**TG O-50:3**

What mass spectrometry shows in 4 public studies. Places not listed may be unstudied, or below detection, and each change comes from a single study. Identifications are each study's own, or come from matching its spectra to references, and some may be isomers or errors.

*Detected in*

- blood plasma (Homo sapiens) | 1 study
- HT-1080 cells (Homo sapiens) | 1 study

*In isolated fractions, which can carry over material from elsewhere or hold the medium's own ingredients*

- skeletal muscle, mitochondria (Homo sapiens) | 1 study
- kidney cortex, mitochondria (Rattus norvegicus) | 1 study